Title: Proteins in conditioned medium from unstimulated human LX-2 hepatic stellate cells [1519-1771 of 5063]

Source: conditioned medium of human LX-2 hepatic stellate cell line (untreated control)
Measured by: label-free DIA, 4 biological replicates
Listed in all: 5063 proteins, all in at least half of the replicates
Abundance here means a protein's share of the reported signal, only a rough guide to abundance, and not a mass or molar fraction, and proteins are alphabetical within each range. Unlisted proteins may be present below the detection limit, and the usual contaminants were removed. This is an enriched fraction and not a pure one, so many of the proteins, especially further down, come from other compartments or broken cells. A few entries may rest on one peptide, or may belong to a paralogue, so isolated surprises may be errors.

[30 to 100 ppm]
Abl interactor 1 (ABI1): annotated in: cytoplasm and nucleus; Abl interactor 2 (ABI2): annotated in: cytoplasm and nucleus; 3-ketoacyl-CoA thiolase, mitochondrial (ACAA2): annotated in: mitochondrion; Very long-chain specific acyl-CoA dehydrogenase, mitochondrial (ACADVL): annotated in: mitochondrion; Acyl-coenzyme A thioesterase 13 (ACOT13): annotated in: cytoplasm and cytosol; Adenosine deaminase (ADA): annotated in: cell membrane and cell junction; Gamma-adducin (ADD3): annotated in: cytoplasm and cytoskeleton; Aldo-keto reductase family 1 member C3 (AKR1C3): annotated in: cytoplasm; Aldehyde dehydrogenase family 3 member A2 (ALDH3A2): annotated in: microsome membrane and endoplasmic reticulum; Angiopoietin-related protein 2 (ANGPTL2): annotated in: secreted; Anillin (ANLN): annotated in: nucleus and cytoplasm; Annexin A11 (ANXA11): annotated in: cytoplasm and melanosome; Annexin A4 (ANXA4): annotated in: zymogen granule membrane; AP-1 complex subunit sigma-2 (AP1S2): annotated in: Golgi and cytoplasmic vesicle membrane; Rho guanine nucleotide exchange factor 12 (ARHGEF12): annotated in: cytoplasm and membrane; Rho guanine nucleotide exchange factor 7 (ARHGEF7): annotated in: cell junction and focal adhesion; AT-rich interactive domain-containing protein 1B (ARID1B): annotated in: nucleus; Protein ARK2N (ARK2N): annotated in: nucleus; Cyclic AMP-dependent transcription factor ATF-6 beta (ATF6B): annotated in: endoplasmic reticulum and nucleus; Ubiquitin-like modifier-activating enzyme ATG7 (ATG7): annotated in: cytoplasm and preautophagosomal structure; Sodium/potassium-transporting ATPase subunit beta-1 (ATP1B1): annotated in: cell membrane and apical cell membrane; Ataxin-2 (ATXN2): annotated in: cytoplasm.
BAG family molecular chaperone regulator 3 (BAG3): annotated in: nucleus and cytoplasm; Myc box-dependent-interacting protein 1 (BIN1): annotated in: nucleus and cytoplasm; Coiled-coil domain-containing protein 6 (CCDC6): annotated in: cytoplasm and cytoskeleton; C-C motif chemokine 2 (CCL2): annotated in: secreted; CD109 antigen (CD109): annotated in: cell membrane; CD2-associated protein (CD2AP): annotated in: cytoplasm and cytoskeleton; CD2 antigen cytoplasmic tail-binding protein 2 (CD2BP2): annotated in: cytoplasm and nucleus; Leukocyte surface antigen CD47 (CD47): annotated in: cell membrane; Cyclin-dependent kinase 4 (CDK4): annotated in: cytoplasm and nucleus; Complement factor B (CFB): annotated in: secreted and cell surface; Putative coiled-coil-helix-coiled-coil-helix domain-containing protein CHCHD2P9, mitochondrial (CHCHD2P9/CHCHD2): annotated in: mitochondrion; Chitinase domain-containing protein 1 (CHID1): annotated in: secreted and lysosome; Charged multivesicular body protein 2a (CHMP2A): annotated in: late endosome membrane and nucleus; Citron Rho-interacting kinase (CIT): annotated in: cytoplasm; Tetranectin (CLEC3B): annotated in: secreted; Carboxymethylenebutenolidase homolog (CMBL): annotated in: cytoplasm and cytosol; 2',3'-cyclic-nucleotide 3'-phosphodiesterase (CNP): annotated in: membrane and melanosome; Protein canopy homolog 3 (CNPY3): annotated in: endoplasmic reticulum; Coatomer subunit gamma-2 (COPG2): annotated in: cytoplasm and cytosol; Copine-3 (CPNE3): annotated in: nucleus and cytoplasm; Oxygen-dependent coproporphyrinogen-III oxidase, mitochondrial (CPOX): annotated in: mitochondrion; Cleavage and polyadenylation specificity factor subunit 6 (CPSF6): annotated in: nucleus and nucleoplasm.
Macrophage colony-stimulating factor 1 (CSF1): annotated in: cell membrane and secreted; Cleavage stimulation factor subunit 3 (CSTF3): annotated in: nucleus; C-terminal-binding protein 2 (CTBP2): annotated in: nucleus and synapse; Beta-catenin-like protein 1 (CTNNBL1): annotated in: nucleus and cytoplasm; Cullin-3 (CUL3): annotated in: nucleus and Golgi; Spliceosome-associated protein CWC27 homolog (CWC27): annotated in: nucleus; NADH-cytochrome b5 reductase 3 (CYB5R3): annotated in: endoplasmic reticulum and mitochondrion; CXXC motif containing zinc binding protein (CZIB); Discoidin, CUB and LCCL domain-containing protein 1 (DCBLD1): annotated in: membrane; Deoxycytidine kinase (DCK): annotated in: nucleus; Putative hydrolase DDAH2 (DDAH2): annotated in: cytoplasm and mitochondrion; Probable ATP-dependent RNA helicase DDX23 (DDX23): annotated in: nucleus and chromosome; Dynein axonemal heavy chain 8 (DNAH8): annotated in: cytoplasm and cytoskeleton; DnaJ homolog subfamily B member 1 (DNAJB1): annotated in: cytoplasm and nucleus; Developmentally-regulated GTP-binding protein 1 (DRG1): annotated in: nucleus and cytoplasm; Desmoglein-2 (DSG2): annotated in: cell membrane and cell junction; Dystonin (DST): annotated in: cytoplasm and cytoskeleton; Dual specificity protein phosphatase 3 (DUSP3): annotated in: nucleus and cytoplasm; Cytoplasmic dynein 1 light intermediate chain 1 (DYNC1LI1): annotated in: cytoplasm and chromosome; EH domain-containing protein 2 (EHD2): annotated in: cell membrane and membrane; EH domain-containing protein 4 (EHD4): annotated in: early endosome membrane and recycling endosome membrane; Eukaryotic translation initiation factor 2A (EIF2A).
Translation initiation factor eIF2B subunit alpha (EIF2B1): annotated in: cytoplasm and cytosol; Eukaryotic translation initiation factor 3 subunit K (EIF3K): annotated in: nucleus and cytoplasm; Ephrin type-A receptor 2 (EPHA2): annotated in: cell membrane and cell projection; Ephrin type-A receptor 5 (EPHA5): annotated in: cell membrane and cell projection; Endoplasmic reticulum aminopeptidase 2 (ERAP2): annotated in: endoplasmic reticulum; Electron transfer flavoprotein subunit beta (ETFB): annotated in: mitochondrion; Fatty acid-binding protein 5 (FABP5): annotated in: cytoplasm and nucleus; Fumarylacetoacetase (FAH); Protein FAM3C (FAM3C): annotated in: secreted and cytoplasmic vesicle; Ketosamine-3-kinase (FN3KRP); Alpha-ketoglutarate-dependent dioxygenase FTO (FTO): annotated in: nucleus and cytoplasm; Furin (FURIN): annotated in: Golgi and cell membrane; Frizzled-2 (FZD2): annotated in: membrane and cell membrane; N-acetylgalactosamine-6-sulfatase (GALNS): annotated in: lysosome; Polypeptide N-acetylgalactosaminyltransferase 6 (GALNT6): annotated in: Golgi; Glutamine amidotransferase-like class 1 domain-containing protein 3, mitochondrial (GATD3): annotated in: mitochondrion; Beta-1,3-galactosyl-O-glycosyl-glycoprotein beta-1,6-N-acetylglucosaminyltransferase (GCNT1): annotated in: Golgi; ATPase GET3 (GET3): annotated in: cytoplasm and endoplasmic reticulum; Gamma-glutamylcyclotransferase (GGCT); PDZ domain-containing protein GIPC1 (GIPC1): annotated in: cytoplasm and membrane; ARF GTPase-activating protein GIT1 (GIT1): annotated in: cytoplasm and synapse; N-acetylglucosamine-1-phosphotransferase subunit gamma (GNPTG): annotated in: secreted and Golgi.
Golgi phosphoprotein 3 (GOLPH3): annotated in: Golgi and mitochondrion; Gephyrin (GPHN): annotated in: postsynaptic cell membrane and cell membrane; Glutathione S-transferase theta-2B (GSTT2B): annotated in: cytoplasm and cytosol; General transcription factor II-I repeat domain-containing protein 2B (GTF2IRD2B/GTF2IRD2): annotated in: nucleus; Histone H1.10 (H1-10): annotated in: nucleus and chromosome; Trifunctional enzyme subunit alpha, mitochondrial (HADHA): annotated in: mitochondrion; Histone acetyltransferase type B catalytic subunit (HAT1): annotated in: nucleus and mitochondrion; 3-hydroxyisobutyryl-CoA hydrolase, mitochondrial (HIBCH): annotated in: mitochondrion; Signal peptide peptidase (HM13): annotated in: endoplasmic reticulum and membrane; Heterogeneous nuclear ribonucleoprotein A0 (HNRNPA0): annotated in: nucleus; 3-hydroxyacyl-CoA dehydrogenase type-2 (HSD17B10): annotated in: mitochondrion; 17S U2 SnRNP complex component HTATSF1 (HTATSF1): annotated in: nucleus and chromosome; Isoleucine--tRNA ligase, mitochondrial (IARS2): annotated in: mitochondrion; Immunoglobulin lambda-like polypeptide 5 (IGLL5): annotated in: secreted; Interleukin-1 receptor accessory protein (IL1RAP): annotated in: cell membrane and secreted; Interleukin-7 receptor subunit alpha (IL7R): annotated in: cell membrane and secreted; Scaffold protein ILK (ILK): annotated in: cell junction and focal adhesion; Inosine-5'-monophosphate dehydrogenase 1 (IMPDH1): annotated in: cytoplasm and nucleus; Importin-11 (IPO11): annotated in: cytoplasm and nucleus; Interferon regulatory factor 2-binding protein 2 (IRF2BP2): annotated in: cytoplasm and nucleus; IST1 homolog (IST1): annotated in: cytoplasmic vesicle and cytoplasm; Pre-mRNA-splicing factor ISY1 homolog (ISY1): annotated in: nucleus.
Junction plakoglobin (JUP): annotated in: cell junction and adherens junction; KN motif and ankyrin repeat domain-containing protein 2 (KANK2): annotated in: cytoplasm and mitochondrion; Kinesin-like protein KIF11 (KIF11): annotated in: cytoplasm and cytoskeleton; Kinesin-like protein KIF20A (KIF20A): annotated in: Golgi and cytoplasm; Kinesin-like protein KIF23 (KIF23): annotated in: nucleus and cytoplasm; Chromosome-associated kinesin KIF4A (KIF4A): annotated in: nucleus and cytoplasm; Layilin (LAYN): annotated in: membrane; RNA polymerase-associated protein LEO1 (LEO1): annotated in: nucleus; LIM domain and actin-binding protein 1 (LIMA1): annotated in: cytoplasm and cell junction; Protein lin-7 homolog C (LIN7C): annotated in: cell membrane and basolateral cell membrane; Lethal(2) giant larvae protein homolog 1 (LLGL1): annotated in: early endosome membrane and Golgi; Lon protease homolog, mitochondrial (LONP1): annotated in: mitochondrion; Leucine-rich repeat flightless-interacting protein 2 (LRRFIP2); U6 snRNA-associated Sm-like protein LSm2 (LSM2): annotated in: nucleus; Latent-transforming growth factor beta-binding protein 3 (LTBP3): annotated in: secreted and extracellular space; Latent-transforming growth factor beta-binding protein 4 (LTBP4): annotated in: secreted and extracellular space; Latexin (LXN): annotated in: cytoplasm; Acyl-protein thioesterase 1 (LYPLA1): annotated in: cytoplasm and cell membrane; Mannosyl-oligosaccharide 1,2-alpha-mannosidase IA (MAN1A1): annotated in: Golgi; Lysosomal alpha-mannosidase (MAN2B1): annotated in: lysosome; Mitogen-activated protein kinase 3 (MAPK3): annotated in: cytoplasm and nucleus; Multiple coagulation factor deficiency protein 2 (MCFD2): annotated in: endoplasmic reticulum and Golgi.
NADP-dependent malic enzyme (ME1): annotated in: cytoplasm; NAD-dependent malic enzyme, mitochondrial (ME2): annotated in: mitochondrion; Methionine aminopeptidase 2 (METAP2): annotated in: cytoplasm; Alpha-1,3-mannosyl-glycoprotein 4-beta-N-acetylglucosaminyltransferase B (MGAT4B): annotated in: Golgi; Ubiquitin carboxyl-terminal hydrolase MINDY-3 (MINDY3): annotated in: nucleus; Matrix metalloproteinase-14 (MMP14): annotated in: cell membrane and melanosome; Mortality factor 4-like protein 2 (MORF4L2): annotated in: nucleus; MRG/MORF4L-binding protein (MRGBP): annotated in: nucleus; Large ribosomal subunit protein bL12m (MRPL12): annotated in: mitochondrion; Diphosphomevalonate decarboxylase (MVD): annotated in: cytoplasm; Unconventional myosin-Vb (MYO5B): annotated in: cytoplasm; N-alpha-acetyltransferase 50 (NAA50): annotated in: cytoplasm and nucleus; NEDD8-activating enzyme E1 regulatory subunit (NAE1): annotated in: cell membrane; Nuclear cap-binding protein subunit 1 (NCBP1): annotated in: nucleus and cytoplasm; Nuclear receptor coactivator 5 (NCOA5): annotated in: nucleus; Kinetochore protein NDC80 homolog (NDC80): annotated in: nucleus and chromosome; Nectin-1 (NECTIN1): annotated in: cell membrane and cell junction; Neurofascin (NFASC): annotated in: cell membrane and cell junction; H/ACA ribonucleoprotein complex subunit 3 (NOP10): annotated in: nucleus and nucleolus; 28S rRNA (cytosine(4447)-C(5))-methyltransferase (NOP2): annotated in: nucleus and nucleolus; NAD(P)H dehydrogenase [quinone] 1 (NQO1): annotated in: cytoplasm and cytosol; Ribosyldihydronicotinamide dehydrogenase [quinone] (NQO2): annotated in: cytoplasm.
Cytosolic purine 5'-nucleotidase (NT5C2): annotated in: cytoplasm and cytosol; 5'-nucleotidase domain-containing protein 1 (NT5DC1); Acyl-coenzyme A diphosphatase NUDT19 (NUDT19): annotated in: peroxisome; Nuclear pore glycoprotein p62 (NUP62): annotated in: nucleus and nuclear pore complex; Nucleolar and spindle-associated protein 1 (NUSAP1): annotated in: cytoplasm and nucleus; Outer dynein arm-docking complex subunit 4 (ODAD4): annotated in: cytoplasm and cytoskeleton; Olfactomedin-like protein 2A (OLFML2A): annotated in: secreted; Proteasomal ATPase-associated factor 1 (PAAF1); Protocadherin gamma-B4 (PCDHGB4): annotated in: cell membrane; Retinal rod rhodopsin-sensitive cGMP 3',5'-cyclic phosphodiesterase subunit delta (PDE6D): annotated in: cytoplasm and cytosol; Platelet-derived growth factor receptor-like protein (PDGFRL): annotated in: secreted; Chronophin (PDXP): annotated in: cytoplasm and cytosol; Glucose 1,6-bisphosphate synthase (PGM2L1): annotated in: cytoplasm and cytosol; Phosphorylated adapter RNA export protein (PHAX): annotated in: nucleus and nucleoplasm; PHD finger-like domain-containing protein 5A (PHF5A): annotated in: nucleus; Phospholipid scramblase 3 (PLSCR3): annotated in: mitochondrion and nucleus; Plexin-B2 (PLXNB2): annotated in: cell membrane; Pinin (PNN): annotated in: nucleus and cell junction; GDP-fucose protein O-fucosyltransferase 1 (POFUT1): annotated in: endoplasmic reticulum; Protein O-glucosyltransferase 2 (POGLUT2): annotated in: endoplasmic reticulum; DNA-directed RNA polymerase II subunit RPB3 (POLR2C): annotated in: nucleus; DNA-directed RNA polymerase II subunit RPB7 (POLR2G): annotated in: nucleus.
Nuclear envelope pore membrane protein POM 121 (POM121): annotated in: nucleus and nuclear pore complex; Phosphopantothenate--cysteine ligase (PPCS); Serine/threonine-protein phosphatase 2A 55 kDa regulatory subunit B alpha isoform (PPP2R2A); Serine/threonine-protein phosphatase 6 regulatory subunit 3 (PPP6R3): annotated in: cytoplasm and nucleus; Prolyl endopeptidase (PREP): annotated in: cytoplasm; 5'-AMP-activated protein kinase subunit gamma-1 (PRKAG1); Vitamin K-dependent protein S (PROS1): annotated in: secreted; U4/U6 small nuclear ribonucleoprotein Prp4 (PRPF4): annotated in: nucleus; Phosphoribosyl pyrophosphate synthase-associated protein 2 (PRPSAP2); PC4 and SFRS1-interacting protein (PSIP1): annotated in: nucleus; 26S proteasome non-ATPase regulatory subunit 6 (PSMD6); Paxillin (PXN): annotated in: cytoplasm and cytoskeleton; Ras-related protein Rab-8B (RAB8B): annotated in: cell membrane and cytoplasmic vesicle; UV excision repair protein RAD23 homolog A (RAD23A): annotated in: nucleus; RalA-binding protein 1 (RALBP1): annotated in: cell membrane and cytoplasm; Ran-binding protein 3 (RANBP3): annotated in: cytoplasm and nucleus; Serine hydrolase RBBP9 (RBBP9); Transcription factor p65 (RELA): annotated in: nucleus and cytoplasm; Regulator of G-protein signaling 10 (RGS10): annotated in: cytoplasm and cytosol; Large ribosomal subunit protein eL28 (RPL28): annotated in: cytoplasm; Small ribosomal subunit protein uS14 (RPS29): annotated in: cytoplasm and cytosol; U3 small nucleolar RNA-interacting protein 2 (RRP9): annotated in: nucleus and nucleolus.
Protein S100-A16 (S100A16): annotated in: nucleus and nucleolus; Syntenin-1 (SDCBP): annotated in: cell junction and focal adhesion; Stromal cell-derived factor 2 (SDF2): annotated in: secreted; Protein SEC13 homolog (SEC13): annotated in: cytoplasmic vesicle and copii-coated vesicle membrane; Semaphorin-3C (SEMA3C): annotated in: secreted; Semaphorin-4B (SEMA4B): annotated in: membrane; Semaphorin-7A (SEMA7A): annotated in: cell membrane; Tyrosine-protein phosphatase non-receptor type substrate 1 (SIRPA): annotated in: membrane; Mothers against decapentaplegic homolog 3 (SMAD3): annotated in: cytoplasm and nucleus; SWI/SNF-related matrix-associated actin-dependent regulator of chromatin subfamily E member 1 (SMARCE1): annotated in: nucleus; Structural maintenance of chromosomes protein 1A (SMC1A): annotated in: nucleus and chromosome; Structural maintenance of chromosomes protein 2 (SMC2): annotated in: nucleus and cytoplasm; U2 small nuclear ribonucleoprotein A' (SNRPA1): annotated in: nucleus; Sorting nexin-2 (SNX2): annotated in: early endosome membrane and cell projection; Sorbitol dehydrogenase (SORD): annotated in: mitochondrion and cell projection; Sushi repeat-containing protein SRPX2 (SRPX2): annotated in: secreted and cytoplasm; Serine/arginine-rich splicing factor 4 (SRSF4): annotated in: nucleus; Serine/arginine-rich splicing factor 9 (SRSF9): annotated in: nucleus; Signal transducer and activator of transcription 1-alpha/beta (STAT1): annotated in: cytoplasm and nucleus; Transcription elongation factor SPT5 (SUPT5H): annotated in: nucleus; Synapse-associated protein 1 (SYAP1): annotated in: cytoplasm and perinuclear region; Synaptophysin-like protein 1 (SYPL1): annotated in: cytoplasmic vesicle membrane and melanosome.
Tax1-binding protein 3 (TAX1BP3): annotated in: cytoplasm and nucleus; Tubulin-specific chaperone C (TBCC): annotated in: cytoplasm; Transcobalamin-2 (TCN2): annotated in: secreted; Tissue factor pathway inhibitor (TFPI): annotated in: secreted and microsome membrane; Thy-1 membrane glycoprotein (THY1): annotated in: cell membrane; Thymocyte nuclear protein 1 (THYN1): annotated in: nucleus; TIP41-like protein (TIPRL): annotated in: cytoplasm; Thymidine kinase, cytosolic (TK1): annotated in: cytoplasm; Tumor necrosis factor receptor superfamily member 12A (TNFRSF12A): annotated in: membrane; 182 kDa tankyrase-1-binding protein (TNKS1BP1): annotated in: nucleus and cytoplasm; Target of Myb1 membrane trafficking protein (TOM1): annotated in: cytoplasm and endosome membrane; Tumor protein D52 (TPD52); Nucleoprotein TPR (TPR): annotated in: nucleus and nuclear pore complex; Trafficking protein particle complex subunit 3 (TRAPPC3): annotated in: Golgi and endoplasmic reticulum; Triple functional domain protein (TRIO): annotated in: cytoplasm and cell projection; Tetratricopeptide repeat protein 1 (TTC1); Splicing factor U2AF 35 kDa subunit (U2AF1): annotated in: nucleus; E3 ubiquitin-protein ligase UBR4 (UBR4): annotated in: cytoplasm and cytoskeleton; UBX domain-containing protein 1 (UBXN1): annotated in: cytoplasm; UBX domain-containing protein 7 (UBXN7): annotated in: nucleus; Protein unc-119 homolog B (UNC119B): annotated in: cell projection and cilium; Protein unc-45 homolog A (UNC45A): annotated in: cytoplasm and perinuclear region.
Ubiquitin carboxyl-terminal hydrolase 9X (USP9X): annotated in: cytoplasm and cytosol; UDP-glucuronic acid decarboxylase 1 (UXS1): annotated in: Golgi; Vesicle-associated membrane protein-associated protein B/C (VAPB): annotated in: endoplasmic reticulum; Vascular endothelial growth factor A, long form (VEGFA): annotated in: cytoplasm and nucleus; Pantetheinase (VNN1): annotated in: cell membrane; Vacuolar protein sorting-associated protein 4B (VPS4B): annotated in: late endosome membrane; WASH complex subunit 4 (WASHC4): annotated in: early endosome; WD repeat and HMG-box DNA-binding protein 1 (WDHD1): annotated in: nucleus and nucleoplasm; WD repeat-containing protein 82 (WDR82): annotated in: nucleus and chromosome; Zinc finger RNA-binding protein (ZFR): annotated in: nucleus and cytoplasm; Zinc finger Ran-binding domain-containing protein 2 (ZRANB2): annotated in: nucleus.